Bos taurus AK4 (Adenylate kinase 4, mitochondrial) [Q0VCP1]

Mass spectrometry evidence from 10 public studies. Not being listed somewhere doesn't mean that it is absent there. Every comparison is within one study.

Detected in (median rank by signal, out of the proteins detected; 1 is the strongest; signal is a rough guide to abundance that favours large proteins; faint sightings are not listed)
kidney — #320 of 5200 (1 study)
4-6 cell embryo — #370 of 1600 (1 study)
blastocyst — #470 of 2200 (2 studies, 460 to 480)
embryo — #470 of 1700 (1 study)
oocytes — #330 of 840 (1 study)
8-12 cell embryo — #530 of 1600 (1 study)
granulosa cells — #1200 of 4100 (1 study)
arcuate nucleus — #1600 of 4300 (1 study)
MDBK cells (Bos taurus with Caprine alphaherpesvirus 1) — #1400 of 3100 (1 study)
MDBK cells — #1400 of 3100 (1 study)
myoblasts — #3300 of 4800 (1 study)

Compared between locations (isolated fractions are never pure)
Bos taurus decellularized extracellular matrix | endometrium vs oviduct | 1.8× lower (n=10)